Schizosaccharomyces pombe SPCC830.10 (Inosine triphosphate pyrophosphatase)

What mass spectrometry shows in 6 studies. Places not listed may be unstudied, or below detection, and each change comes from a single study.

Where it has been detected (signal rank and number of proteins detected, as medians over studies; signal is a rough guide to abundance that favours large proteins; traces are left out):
cultured cells — #940 of 1800 (4 studies, 650 to 1200)

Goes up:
phosphate-free medium for 12 h vs before starvation — Schizosaccharomyces pombe whole-cell lysates — 1.3×
phosphate-free medium for 24 h vs before starvation — Schizosaccharomyces pombe whole-cell lysates — 1.5×
phosphate starvation for 12 h vs phosphate-replete medium — culture medium of Schizosaccharomyces pombe cells grown in defined synthetic medium for 12 h — 2.1× (n=3)

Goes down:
thiamine (6 h, slp1 repression) vs 0 h — fission yeast p41-nmt1:slp1 cells grown in EMM — 2× (n=4)